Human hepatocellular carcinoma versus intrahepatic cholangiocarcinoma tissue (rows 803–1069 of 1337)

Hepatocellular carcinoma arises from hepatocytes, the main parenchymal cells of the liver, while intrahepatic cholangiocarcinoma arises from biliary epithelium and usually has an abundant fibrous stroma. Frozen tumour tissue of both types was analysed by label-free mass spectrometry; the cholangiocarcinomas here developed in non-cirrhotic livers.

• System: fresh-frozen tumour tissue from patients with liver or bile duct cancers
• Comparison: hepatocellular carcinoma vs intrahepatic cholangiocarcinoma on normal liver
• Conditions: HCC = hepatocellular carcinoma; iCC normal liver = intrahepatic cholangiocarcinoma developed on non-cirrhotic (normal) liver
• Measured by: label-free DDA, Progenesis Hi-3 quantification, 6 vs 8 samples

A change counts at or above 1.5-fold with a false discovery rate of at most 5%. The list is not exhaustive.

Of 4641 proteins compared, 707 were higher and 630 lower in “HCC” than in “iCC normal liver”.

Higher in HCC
• Mannosyl-oligosaccharide 1,2-alpha-mannosidase IA (MAN1A1) [P33908]: 3.1-fold, 6/6 agree
• Platelet-activating factor acetylhydrolase 2, cytoplasmic (PAFAH2) [Q99487]: 3.1-fold, 6/6 agree
• Peroxisomal 2,4-dienoyl-CoA reductase [(3E)-enoyl-CoA-producing] (DECR2) [Q9NUI1]: 3.1-fold, 6/6 agree
• UBX domain-containing protein 1 (UBXN1) [Q04323]: 3.1-fold, 6/6 agree
• Regulator of microtubule dynamics protein 2 (RMDN2) [Q96LZ7]: 3.1-fold, 6/6 agree
• Cytoplasmic aconitate hydratase (ACO1) [P21399]: 3.1-fold, 6/6 agree
• Mucin-16 (MUC16) [Q8WXI7]: 3.1-fold, 6/6 agree
• Coatomer subunit epsilon (COPE) [O14579]: 3-fold, 5/6 agree
• Eukaryotic translation initiation factor 2A (EIF2A) [Q9BY44]: 3-fold, 6/6 agree
• Tubulin-specific chaperone D (TBCD) [Q9BTW9]: 3-fold, 6/6 agree
• Ubiquitin/ISG15-conjugating enzyme E2 L6 (UBE2L6) [O14933]: 3-fold, 6/6 agree
• Pre-mRNA-processing factor 40 homolog A (PRPF40A) [O75400]: 3-fold, 5/6 agree
• Complex I intermediate-associated protein 30, mitochondrial (NDUFAF1) [Q9Y375]: 3-fold, 6/6 agree
• Acyl-coenzyme A thioesterase 8 (ACOT8) [O14734]: 3-fold, 5/6 agree
• Protein disulfide-isomerase A5 (PDIA5) [Q14554]: 3-fold, 6/6 agree
• Complement factor B (CFB) [P00751]: 3-fold, 6/6 agree
• Sigma intracellular receptor 2 (TMEM97) [Q5BJF2]: 3-fold, 6/6 agree
• Protein HTATIP2 (HTATIP2) [Q9BUP3]: 3-fold, 6/6 agree
• Dystonin (DST) [Q03001]: 3-fold, 6/6 agree
• Argininosuccinate lyase (ASL) [P04424]: 3-fold, 6/6 agree
• L-2-hydroxyglutarate dehydrogenase, mitochondrial (L2HGDH) [Q9H9P8]: 3-fold, 6/6 agree
• Mitochondrial carrier homolog 2 (MTCH2) [Q9Y6C9]: 3-fold, 6/6 agree
• Succinate dehydrogenase [ubiquinone] iron-sulfur subunit, mitochondrial (SDHB) [P21912]: 2.9-fold, 6/6 agree
• Galactosylgalactosylxylosylprotein 3-beta-glucuronosyltransferase 3 (B3GAT3) [O94766]: 2.9-fold, 6/6 agree
• Sterol-4-alpha-carboxylate 3-dehydrogenase, decarboxylating (NSDHL) [Q15738]: 2.9-fold, 5/6 agree
• Amine oxidase [flavin-containing] A (MAOA) [P21397]: 2.9-fold, 5/6 agree
• 2-oxoisovalerate dehydrogenase subunit beta, mitochondrial (BCKDHB) [P21953]: 2.9-fold, 6/6 agree
• HIG1 domain family member 1A, mitochondrial (HIGD1A) [Q9Y241]: 2.9-fold, 6/6 agree
• GDP-fucose protein O-fucosyltransferase 1 (POFUT1) [Q9H488]: 2.9-fold, 6/6 agree
• Mitochondrial potassium channel (CCDC51) [Q96ER9]: 2.9-fold, 6/6 agree
• Ras-related protein Rap-2c (RAP2C) [Q9Y3L5]: 2.9-fold, 6/6 agree
• Peroxisomal acyl-coenzyme A oxidase 1 (ACOX1) [Q15067]: 2.9-fold, 6/6 agree
• Myogenesis-regulating glycosidase (MYORG) [Q6NSJ0]: 2.9-fold, 6/6 agree
• Eukaryotic translation initiation factor 3 subunit J (EIF3J) [O75822]: 2.9-fold, 5/6 agree
• Proteasome activator complex subunit 2 (PSME2) [Q9UL46]: 2.9-fold, 6/6 agree
• Peroxisomal membrane protein PEX14 (PEX14) [O75381]: 2.9-fold, 5/6 agree
• Inositol 1,4,5-trisphosphate-gated calcium channel ITPR2 (ITPR2) [Q14571]: 2.9-fold, 5/6 agree
• Large ribosomal subunit protein eL24 (RPL24) [P83731]: 2.9-fold, 6/6 agree
• GTP:AMP phosphotransferase AK3, mitochondrial (AK3) [Q9UIJ7]: 2.9-fold, 6/6 agree
• NAD(P) transhydrogenase, mitochondrial (NNT) [Q13423]: 2.9-fold, 6/6 agree
• PIH1 domain-containing protein 1 (PIH1D1) [Q9NWS0]: 2.9-fold, 6/6 agree
• Proteasome subunit beta type-2 (PSMB2) [P49721]: 2.9-fold, 5/6 agree
• Succinate-semialdehyde dehydrogenase, mitochondrial (ALDH5A1) [P51649]: 2.8-fold, 6/6 agree
• Peptidyl-prolyl cis-trans isomerase FKBP2 (FKBP2) [P26885]: 2.8-fold, 6/6 agree
• Partner of Y14 and mago (PYM1) [Q9BRP8]: 2.8-fold, 6/6 agree
• Alpha/beta hydrolase domain-containing protein 17B (ABHD17B) [Q5VST6]: 2.8-fold, 6/6 agree
• Cytochrome P450 7B1 (CYP7B1) [O75881]: 2.8-fold, 5/6 agree
• Perilipin-2 (PLIN2) [Q99541]: 2.8-fold, 6/6 agree
• DnaJ homolog subfamily C member 3 (DNAJC3) [Q13217]: 2.8-fold, 5/6 agree
• Electron transfer flavoprotein subunit beta (ETFB) [P38117]: 2.8-fold, 6/6 agree
• ATP synthase peripheral stalk subunit b, mitochondrial (ATP5PB) [P24539]: 2.8-fold, 5/6 agree
• Transitional endoplasmic reticulum ATPase (VCP) [P55072]: 2.8-fold, 6/6 agree
• Lactoylglutathione lyase (GLO1) [Q04760]: 2.8-fold, 6/6 agree
• Mesencephalic astrocyte-derived neurotrophic factor (MANF) [P55145]: 2.8-fold, 6/6 agree
• Protein O-linked-mannose beta-1,4-N-acetylglucosaminyltransferase 2 (POMGNT2) [Q8NAT1]: 2.8-fold, 5/6 agree
• Transmembrane protein 205 (TMEM205) [Q6UW68]: 2.8-fold, 6/6 agree
• Trifunctional enzyme subunit alpha, mitochondrial (HADHA) [P40939]: 2.8-fold, 6/6 agree
• NADP-dependent malic enzyme (ME1) [P48163]: 2.7-fold, 6/6 agree
• Thioredoxin (TXN) [P10599]: 2.7-fold, 5/6 agree
• DnaJ homolog subfamily C member 25 (DNAJC25) [Q9H1X3]: 2.7-fold, 6/6 agree
• Glycylpeptide N-tetradecanoyltransferase 1 (NMT1) [P30419]: 2.7-fold, 6/6 agree
• UTP--glucose-1-phosphate uridylyltransferase (UGP2) [Q16851]: 2.7-fold, 6/6 agree
• Medium-chain specific acyl-CoA dehydrogenase, mitochondrial (ACADM) [P11310]: 2.7-fold, 6/6 agree
• 26S proteasome non-ATPase regulatory subunit 3 (PSMD3) [O43242]: 2.7-fold, 6/6 agree
• 2-oxoadipate dehydrogenase complex component E1 (DHTKD1) [Q96HY7]: 2.7-fold, 6/6 agree
• Mitochondrial import inner membrane translocase subunit Tim13 (TIMM13) [Q9Y5L4]: 2.7-fold, 6/6 agree
• Proteasome adapter and scaffold protein ECM29 (ECPAS) [Q5VYK3]: 2.7-fold, 6/6 agree
• Phosphomevalonate kinase (PMVK) [Q15126]: 2.7-fold, 6/6 agree
• Adipocyte plasma membrane-associated protein (APMAP) [Q9HDC9]: 2.7-fold, 6/6 agree
• Mitochondrial import inner membrane translocase subunit Tim8 A (TIMM8A) [O60220]: 2.7-fold, 6/6 agree
• Sideroflexin-1 (SFXN1) [Q9H9B4]: 2.7-fold, 6/6 agree
• ATP-binding cassette sub-family B member 10, mitochondrial (ABCB10) [Q9NRK6]: 2.7-fold, 6/6 agree
• NudC domain-containing protein 2 (NUDCD2) [Q8WVJ2]: 2.7-fold, 6/6 agree
• Sialin (SLC17A5) [Q9NRA2]: 2.7-fold, 5/6 agree
• NAD-dependent protein deacetylase sirtuin-3, mitochondrial (SIRT3) [Q9NTG7]: 2.7-fold, 6/6 agree
• Ubiquinone biosynthesis protein COQ9, mitochondrial (COQ9) [O75208]: 2.7-fold, 6/6 agree
• Immunoglobulin superfamily member 8 (IGSF8) [Q969P0]: 2.6-fold, 6/6 agree
• Peptidyl-prolyl cis-trans isomerase FKBP11 (FKBP11) [Q9NYL4]: 2.6-fold, 6/6 agree
• Transmembrane emp24 domain-containing protein 5 (TMED5) [Q9Y3A6]: 2.6-fold, 6/6 agree
• Acylamino-acid-releasing enzyme (APEH) [P13798]: 2.6-fold, 6/6 agree
• Glycogen phosphorylase, liver form (PYGL) [P06737]: 2.6-fold, 6/6 agree
• Alpha-aminoadipic semialdehyde dehydrogenase (ALDH7A1) [P49419]: 2.6-fold, 6/6 agree
• Glutamate dehydrogenase 2, mitochondrial (GLUD2) [P49448]: 2.6-fold, 6/6 agree
• Protein OS-9 (OS9) [Q13438]: 2.6-fold, 6/6 agree
• Delta(14)-sterol reductase LBR (LBR) [Q14739]: 2.6-fold, 5/6 agree
• Fumarate hydratase, mitochondrial (FH) [P07954]: 2.6-fold, 6/6 agree
• ATPase family AAA domain-containing protein 3B (ATAD3B) [Q5T9A4]: 2.6-fold, 6/6 agree
• ATP-binding cassette sub-family D member 3 (ABCD3) [P28288]: 2.6-fold, 6/6 agree
• Mitochondrial import inner membrane translocase subunit Tim21 (TIMM21) [Q9BVV7]: 2.6-fold, 6/6 agree
• Protein NipSnap homolog 1 (NIPSNAP1) [Q9BPW8]: 2.6-fold, 6/6 agree
• Carnitine O-palmitoyltransferase 1, liver isoform (CPT1A) [P50416]: 2.6-fold, 5/6 agree
• LETM1 domain-containing protein 1 (LETMD1) [Q6P1Q0]: 2.6-fold, 5/6 agree
• Prostaglandin reductase 1 (PTGR1) [Q14914]: 2.6-fold, 6/6 agree
• Farnesyl pyrophosphate synthase (FDPS) [P14324]: 2.6-fold, 5/6 agree
• Atlastin-2 (ATL2) [Q8NHH9]: 2.6-fold, 6/6 agree
• 26S proteasome non-ATPase regulatory subunit 7 (PSMD7) [P51665]: 2.6-fold, 5/6 agree
• Microsomal glutathione S-transferase 2 (MGST2) [Q99735]: 2.6-fold, 6/6 agree
• Mitochondrial import receptor subunit TOM70 (TOMM70) [O94826]: 2.6-fold, 6/6 agree
• Ras GTPase-activating protein-binding protein 2 (G3BP2) [Q9UN86]: 2.6-fold, 5/6 agree
• Methylmalonyl-CoA epimerase, mitochondrial (MCEE) [Q96PE7]: 2.5-fold, 5/6 agree
• 2-hydroxyacyl-CoA lyase 2 (ILVBL) [A1L0T0]: 2.5-fold, 6/6 agree
• Surfeit locus protein 1 (SURF1) [Q15526]: 2.5-fold, 6/6 agree
• Protein diaphanous homolog 1 (DIAPH1) [O60610]: 2.5-fold, 6/6 agree
• Glyoxylate reductase/hydroxypyruvate reductase (GRHPR) [Q9UBQ7]: 2.5-fold, 5/6 agree
• Peptidyl-prolyl cis-trans isomerase FKBP8 (FKBP8) [Q14318]: 2.5-fold, 5/6 agree
• Short-chain dehydrogenase/reductase 3 (DHRS3) [O75911]: 2.5-fold, 6/6 agree
• Omega-amidase NIT2 (NIT2) [Q9NQR4]: 2.5-fold, 6/6 agree
• Rhomboid-related protein 4 (RHBDD1) [Q8TEB9]: 2.5-fold, 6/6 agree
• Neutral alpha-glucosidase AB (GANAB) [Q14697]: 2.5-fold, 5/6 agree
• ATP-binding cassette sub-family C member 3 (ABCC3) [O15438]: 2.5-fold, 6/6 agree
• Dolichyl-diphosphooligosaccharide--protein glycosyltransferase subunit 2 (RPN2) [P04844]: 2.5-fold, 6/6 agree
• Sideroflexin-2 (SFXN2) [Q96NB2]: 2.5-fold, 5/6 agree
• Gasdermin-D (GSDMD) [P57764]: 2.5-fold, 5/6 agree
• Serine/threonine-protein kinase MRCK beta (CDC42BPB) [Q9Y5S2]: 2.5-fold, 6/6 agree
• Lysosomal acid lipase/cholesteryl ester hydrolase (LIPA) [P38571]: 2.5-fold, 6/6 agree
• Tripeptidyl-peptidase 1 (TPP1) [O14773]: 2.5-fold, 6/6 agree
• Fatty-acid amide hydrolase 1 (FAAH) [O00519]: 2.5-fold, 5/6 agree
• Cytochrome b-c1 complex subunit 1, mitochondrial (UQCRC1) [P31930]: 2.5-fold, 6/6 agree
• DnaJ homolog subfamily C member 1 (DNAJC1) [Q96KC8]: 2.5-fold, 6/6 agree
• Protein transport protein Sec24A (SEC24A) [O95486]: 2.4-fold, 5/6 agree
• ATP-dependent RNA helicase DHX29 (DHX29) [Q7Z478]: 2.4-fold, 5/6 agree
• DnaJ homolog subfamily A member 3, mitochondrial (DNAJA3) [Q96EY1]: 2.4-fold, 6/6 agree
• 2-methoxy-6-polyprenyl-1,4-benzoquinol methylase, mitochondrial (COQ5) [Q5HYK3]: 2.4-fold, 6/6 agree
• Ubiquinone biosynthesis O-methyltransferase, mitochondrial (COQ3) [Q9NZJ6]: 2.4-fold, 6/6 agree
• Elongator complex protein 3 (ELP3) [Q9H9T3]: 2.4-fold, 6/6 agree
• Small ribosomal subunit protein eS17 (RPS17) [P08708]: 2.4-fold, 6/6 agree
• Adenylate kinase 2, mitochondrial (AK2) [P54819]: 2.4-fold, 6/6 agree
• Large ribosomal subunit protein eL21 (RPL21) [P46778]: 2.4-fold, 6/6 agree
• Iron-sulfur cluster assembly factor IBA57, mitochondrial (IBA57) [Q5T440]: 2.4-fold, 6/6 agree
• Cell adhesion molecule 1 (CADM1) [Q9BY67]: 2.4-fold, 5/6 agree
• ATP synthase F(1) complex subunit delta, mitochondrial (ATP5F1D) [P30049]: 2.4-fold, 6/6 agree
• Proton-coupled zinc antiporter SLC30A1 (SLC30A1) [Q9Y6M5]: 2.4-fold, 6/6 agree
• Mitochondrial import inner membrane translocase subunit Tim8 B (TIMM8B) [Q9Y5J9]: 2.4-fold, 6/6 agree
• Methionine adenosyltransferase 2 subunit beta (MAT2B) [Q9NZL9]: 2.4-fold, 6/6 agree

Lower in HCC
• Peptidyl-prolyl cis-trans isomerase C (PPIC) [P45877]: 2.8-fold, 5/6 agree
• 1-phosphatidylinositol 4,5-bisphosphate phosphodiesterase beta-3 (PLCB3) [Q01970]: 2.8-fold, 6/6 agree
• Podocan (PODN) [Q7Z5L7]: 2.8-fold, 6/6 agree
• Endonuclease domain-containing 1 protein (ENDOD1) [O94919]: 2.8-fold, 6/6 agree
• Platelet-derived growth factor receptor beta (PDGFRB) [P09619]: 2.8-fold, 6/6 agree
• BPTF-associated chromatin complex component 1 (BACC1) [Q8IXM2]: 2.8-fold, 6/6 agree
• Divergent protein kinase domain 2A (DIPK2A) [Q8NDZ4]: 2.8-fold, 6/6 agree
• V-type proton ATPase subunit d 1 (ATP6V0D1) [P61421]: 2.8-fold, 6/6 agree
• Hephaestin (HEPH) [Q9BQS7]: 2.8-fold, 6/6 agree
• Collagen alpha-3(VI) chain (COL6A3) [P12111]: 2.8-fold, 6/6 agree
• Neurabin-2 (PPP1R9B) [Q96SB3]: 2.8-fold, 6/6 agree
• Interferon-inducible double-stranded RNA-dependent protein kinase activator A (PRKRA) [O75569]: 2.8-fold, 6/6 agree
• 14-3-3 protein theta (YWHAQ) [P27348]: 2.8-fold, 6/6 agree
• Hexokinase-1 (HK1) [P19367]: 2.8-fold, 6/6 agree
• Golgi apparatus protein 1 (GLG1) [Q92896]: 2.8-fold, 6/6 agree
• Serine/arginine-rich splicing factor 9 (SRSF9) [Q13242]: 2.8-fold, 6/6 agree
• Integrin beta-5 (ITGB5) [P18084]: 2.7-fold, 6/6 agree
• Albumin (ALB) [P02768]: 2.7-fold, 6/6 agree
• Plexin-C1 (PLXNC1) [O60486]: 2.7-fold, 6/6 agree
• Piezo-type mechanosensitive ion channel component 1 (PIEZO1) [Q92508]: 2.7-fold, 6/6 agree
• Testis-expressed protein 10 (TEX10) [Q9NXF1]: 2.7-fold, 6/6 agree
• Ras-related protein Rab-3D (RAB3D) [O95716]: 2.7-fold, 6/6 agree
• Scaffold attachment factor B2 (SAFB2) [Q14151]: 2.7-fold, 6/6 agree
• Septin-8 (SEPTIN8) [Q92599]: 2.7-fold, 6/6 agree
• Desmoglein-2 (DSG2) [Q14126]: 2.7-fold, 6/6 agree
• Interferon-induced transmembrane protein 3 (IFITM3) [Q01628]: 2.7-fold, 6/6 agree
• Septin-10 (SEPTIN10) [Q9P0V9]: 2.7-fold, 5/6 agree
• Inter-alpha-trypsin inhibitor heavy chain H1 (ITIH1) [P19827]: 2.7-fold, 6/6 agree
• Splicing factor 3A subunit 3 (SF3A3) [Q12874]: 2.7-fold, 6/6 agree
• Arrestin domain-containing protein 1 (ARRDC1) [Q8N5I2]: 2.7-fold, 6/6 agree
• EGF-containing fibulin-like extracellular matrix protein 1 (EFEMP1) [Q12805]: 2.7-fold, 6/6 agree
• Tensin-1 (TNS1) [Q9HBL0]: 2.6-fold, 6/6 agree
• Reticulon-4 (RTN4) [Q9NQC3]: 2.6-fold, 6/6 agree
• Protein MAL2 (MAL2) [Q969L2]: 2.6-fold, 6/6 agree
• Inositol 1,4,5-trisphosphate-gated calcium channel ITPR3 (ITPR3) [Q14573]: 2.6-fold, 6/6 agree
• Thyroid hormone receptor-associated protein 3 (THRAP3) [Q9Y2W1]: 2.6-fold, 5/6 agree
• Sodium/hydrogen exchanger 1 (SLC9A1) [P19634]: 2.6-fold, 6/6 agree
• Protein phosphatase 3 catalytic subunit alpha (PPP3CA) [Q08209]: 2.6-fold, 6/6 agree
• Protein wntless homolog (WLS) [Q5T9L3]: 2.6-fold, 6/6 agree
• Cell cycle control protein 50B (TMEM30B) [Q3MIR4]: 2.6-fold, 6/6 agree
• Transmembrane protein with metallophosphoesterase domain (TMPPE) [Q6ZT21]: 2.6-fold, 6/6 agree
• C-type mannose receptor 2 (MRC2) [Q9UBG0]: 2.6-fold, 6/6 agree
• Histone H2B type 1-K (H2BC12) [O60814]: 2.6-fold, 6/6 agree
• Methyl-CpG-binding protein 2 (MECP2) [P51608]: 2.6-fold, 6/6 agree
• Oxysterol-binding protein-related protein 8 (OSBPL8) [Q9BZF1]: 2.6-fold, 6/6 agree
• Charged multivesicular body protein 3 (CHMP3) [Q9Y3E7]: 2.6-fold, 6/6 agree
• Suppressor of tumorigenicity 14 protein (ST14) [Q9Y5Y6]: 2.6-fold, 6/6 agree
• Versican core protein (VCAN) [P13611]: 2.6-fold, 6/6 agree
• Syntaxin-6 (STX6) [O43752]: 2.6-fold, 6/6 agree
• V-type proton ATPase subunit S1 (ATP6AP1) [Q15904]: 2.6-fold, 6/6 agree
• Galectin-7 (LGALS7) [P47929]: 2.5-fold, 6/6 agree
• Prostaglandin G/H synthase 1 (PTGS1) [P23219]: 2.5-fold, 6/6 agree
• Amyloid-beta precursor protein (APP) [P05067]: 2.5-fold, 5/6 agree
• Annexin A2 (ANXA2) [P07355]: 2.5-fold, 6/6 agree
• Golgi-associated plant pathogenesis-related protein 1 (GLIPR2) [Q9H4G4]: 2.5-fold, 6/6 agree
• Tissue factor (F3) [P13726]: 2.5-fold, 6/6 agree
• Choline transporter-like protein 1 (SLC44A1) [Q8WWI5]: 2.5-fold, 5/6 agree
• Cytosolic phospholipase A2 (PLA2G4A) [P47712]: 2.5-fold, 6/6 agree
• Septin-2 (SEPTIN2) [Q15019]: 2.5-fold, 6/6 agree
• Nuclear pore complex protein Nup155 (NUP155) [O75694]: 2.5-fold, 6/6 agree
• Putative RNA-binding protein Luc7-like 2 (LUC7L2) [Q9Y383]: 2.5-fold, 5/6 agree
• Voltage-dependent calcium channel subunit alpha-2/delta-1 (CACNA2D1) [P54289]: 2.5-fold, 6/6 agree
• Myristoylated alanine-rich C-kinase substrate (MARCKS) [P29966]: 2.5-fold, 5/6 agree
• Platelet-activating factor acetylhydrolase IB subunit beta (PAFAH1B1) [P43034]: 2.5-fold, 6/6 agree
• Collagen alpha-1(VI) chain (COL6A1) [P12109]: 2.5-fold, 6/6 agree
• Unconventional myosin-Ie (MYO1E) [Q12965]: 2.5-fold, 6/6 agree
• Mechanosensitive cation channel TMEM63A (TMEM63A) [O94886]: 2.5-fold, 5/6 agree
• Trypsin-2 (PRSS2) [P07478]: 2.4-fold, 5/6 agree
• Scaffold attachment factor B1 (SAFB) [Q15424]: 2.4-fold, 6/6 agree
• Protein SON (SON) [P18583]: 2.4-fold, 6/6 agree
• Transmembrane protein 168 (TMEM168) [Q9H0V1]: 2.4-fold, 6/6 agree
• Ubiquitin carboxyl-terminal hydrolase 39 (USP39) [Q53GS9]: 2.4-fold, 6/6 agree
• Serpin H1 (SERPINH1) [P50454]: 2.4-fold, 6/6 agree
• Polycystin-2 (PKD2) [Q13563]: 2.4-fold, 6/6 agree
• Calcyphosin (CAPS) [Q13938]: 2.4-fold, 6/6 agree
• Histone H4 (H4C1) [P62805]: 2.4-fold, 6/6 agree
• Protein eva-1 homolog B (EVA1B) [Q9NVM1]: 2.4-fold, 6/6 agree
• Serine/threonine-protein phosphatase PP1-alpha catalytic subunit (PPP1CA) [P62136]: 2.4-fold, 6/6 agree
• Latexin (LXN) [Q9BS40]: 2.4-fold, 6/6 agree
• 14-3-3 protein zeta/delta (YWHAZ) [P63104]: 2.4-fold, 6/6 agree
• Calcium-transporting ATPase type 2C member 1 (ATP2C1) [P98194]: 2.4-fold, 5/6 agree
• Lysophosphatidylcholine acyltransferase 1 (LPCAT1) [Q8NF37]: 2.4-fold, 6/6 agree
• Transmembrane protein 43 (TMEM43) [Q9BTV4]: 2.4-fold, 6/6 agree
• Transcription intermediary factor 1-beta (TRIM28) [Q13263]: 2.4-fold, 6/6 agree
• Histone H1.10 (H1-10) [Q92522]: 2.4-fold, 6/6 agree
• High mobility group protein B1 (HMGB1) [P09429]: 2.4-fold, 6/6 agree
• Poly(U)-binding-splicing factor PUF60 (PUF60) [Q9UHX1]: 2.4-fold, 6/6 agree
• Phospholipid hydroperoxide glutathione peroxidase GPX4 (GPX4) [P36969]: 2.4-fold, 5/6 agree
• Deoxyribonuclease-1-like 1 (DNASE1L1) [P49184]: 2.4-fold, 6/6 agree
• Actin-related protein 2 (ACTR2) [P61160]: 2.4-fold, 5/6 agree
• Actin-related protein 2/3 complex subunit 1B (ARPC1B) [O15143]: 2.4-fold, 6/6 agree
• Annexin A11 (ANXA11) [P50995]: 2.4-fold, 6/6 agree
• HLA class II histocompatibility antigen, DR alpha chain (HLA-DRA) [P01903]: 2.4-fold, 5/6 agree
• Glutathione peroxidase 1 (GPX1) [P07203]: 2.3-fold, 6/6 agree
• Heterogeneous nuclear ribonucleoprotein H3 (HNRNPH3) [P31942]: 2.3-fold, 6/6 agree
• Leucyl-cystinyl aminopeptidase (LNPEP) [Q9UIQ6]: 2.3-fold, 6/6 agree
• Laminin subunit alpha-4 (LAMA4) [Q16363]: 2.3-fold, 6/6 agree
• Protein MON2 homolog (MON2) [Q7Z3U7]: 2.3-fold, 6/6 agree
• Protein NDRG3 (NDRG3) [Q9UGV2]: 2.3-fold, 6/6 agree
• Thy-1 membrane glycoprotein (THY1) [P04216]: 2.3-fold, 6/6 agree
• Sphingolipid delta(4)-desaturase DES1 (DEGS1) [O15121]: 2.3-fold, 6/6 agree
• Scaffold protein ILK (ILK) [Q13418]: 2.3-fold, 6/6 agree
• Myosin regulatory light polypeptide 9 (MYL9) [P24844]: 2.3-fold, 6/6 agree
• Actin-related protein 2/3 complex subunit 5 (ARPC5) [O15511]: 2.3-fold, 6/6 agree
• Sorbin and SH3 domain-containing protein 1 (SORBS1) [Q9BX66]: 2.3-fold, 6/6 agree
• Lysophosphatidylcholine acyltransferase 2 (LPCAT2) [Q7L5N7]: 2.3-fold, 6/6 agree
• Torsin-1A-interacting protein 1 (TOR1AIP1) [Q5JTV8]: 2.3-fold, 6/6 agree
• Golgi membrane protein 1 (GOLM1) [Q8NBJ4]: 2.3-fold, 5/6 agree
• Vacuolar protein sorting-associated protein 28 homolog (VPS28) [Q9UK41]: 2.3-fold, 6/6 agree
• Microtubule-associated protein RP/EB family member 1 (MAPRE1) [Q15691]: 2.3-fold, 6/6 agree
• Putative divalent cation/proton antiporter TMEM165 (TMEM165) [Q9HC07]: 2.2-fold, 6/6 agree
• HLA class II histocompatibility antigen, DP beta 1 chain (HLA-DPB1) [P04440]: 2.2-fold, 6/6 agree
• WD repeat and FYVE domain-containing protein 1 (WDFY1) [Q8IWB7]: 2.2-fold, 6/6 agree
• Prefoldin subunit 5 (PFDN5) [Q99471]: 2.2-fold, 5/6 agree
• Inhibitor of nuclear factor kappa-B kinase-interacting protein (IKBIP) [Q70UQ0]: 2.2-fold, 6/6 agree
• Paired amphipathic helix protein Sin3a (SIN3A) [Q96ST3]: 2.2-fold, 5/6 agree
• Pyrroline-5-carboxylate reductase 1, mitochondrial (PYCR1) [P32322]: 2.2-fold, 6/6 agree
• Septin-6 (SEPTIN6) [Q14141]: 2.2-fold, 6/6 agree
• mRNA export factor RAE1 (RAE1) [P78406]: 2.2-fold, 6/6 agree
• Phospholipase B-like 1 (PLBD1) [Q6P4A8]: 2.2-fold, 6/6 agree
• Ubiquitin carboxyl-terminal hydrolase isozyme L1 (UCHL1) [P09936]: 2.2-fold, 6/6 agree
• Probable rRNA-processing protein EBP2 (EBNA1BP2) [Q99848]: 2.2-fold, 6/6 agree
• Transmembrane protein 87A (TMEM87A) [Q8NBN3]: 2.2-fold, 6/6 agree
• Translin (TSN) [Q15631]: 2.2-fold, 5/6 agree
• Carbohydrate sulfotransferase 14 (CHST14) [Q8NCH0]: 2.2-fold, 6/6 agree
• Tubulin beta chain (TUBB) [P07437]: 2.2-fold, 6/6 agree
• Protein AHNAK2 (AHNAK2) [Q8IVF2]: 2.2-fold, 6/6 agree
• Lysine--tRNA ligase (KARS1) [Q15046]: 2.2-fold, 6/6 agree
• Vacuolar protein sorting-associated protein VTA1 homolog (VTA1) [Q9NP79]: 2.2-fold, 6/6 agree
• Ribosome biogenesis regulatory protein homolog (RRS1) [Q15050]: 2.2-fold, 5/6 agree
• Periplakin (PPL) [O60437]: 2.2-fold, 6/6 agree
• Lamin-B1 (LMNB1) [P20700]: 2.1-fold, 6/6 agree
• F-actin-capping protein subunit alpha-1 (CAPZA1) [P52907]: 2.1-fold, 6/6 agree